Title: Dmel\CG6028 (GH23390p), Drosophila melanogaster

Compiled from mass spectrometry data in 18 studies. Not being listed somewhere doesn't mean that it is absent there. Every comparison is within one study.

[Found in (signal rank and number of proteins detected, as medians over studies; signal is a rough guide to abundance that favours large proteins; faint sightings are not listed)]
larva	#310 of 5100 (2 studies, 300 to 320)
midgut	#180 of 1400 (3 studies, 81 to 560)
prepupa	#460 of 6900 (1 study)
embryo	#290 of 1600 (1 study)
S2R+ cells	#470 of 4200 (1 study)
head	#660 of 5300 (3 studies, 600 to 670)
whole body	#610 of 4300 (2 studies, 600 to 610)
flight muscle	#480 of 2200 (1 study)
testis	#790 of 5700 (1 study)
S2 cells (Drosophila melanogaster with Cricket paralysis virus)	#600 of 1400 (1 study)
S2 cells	#620 of 1400 (1 study)
trachea	#490 of 700 (1 study)
male accessory gland	#980 of 1500 (1 study)
female reproductive tract	#1100 of 1700 (1 study)

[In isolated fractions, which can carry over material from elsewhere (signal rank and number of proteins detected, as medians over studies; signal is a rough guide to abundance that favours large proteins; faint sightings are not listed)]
L2-4 cells, cytoplasm	#500 of 3300 (1 study)
L2-4 cells, membranes	#690 of 3900 (1 study)
L2-4 cells, soluble nuclear extract	#1000 of 3800 (1 study)

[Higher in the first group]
P. entomophila infection (16 h) vs uninfected, in dissected guts of adult male Drosophila melanogaster: 1.7× (n=5)
P. entomophila infection (16 h) vs uninfected, in dissected guts of adult female Drosophila melanogaster: 2× (n=5)

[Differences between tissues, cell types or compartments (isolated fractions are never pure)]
jump muscle vs flight muscle, in Drosophila melanogaster: 1.3× lower (n=2)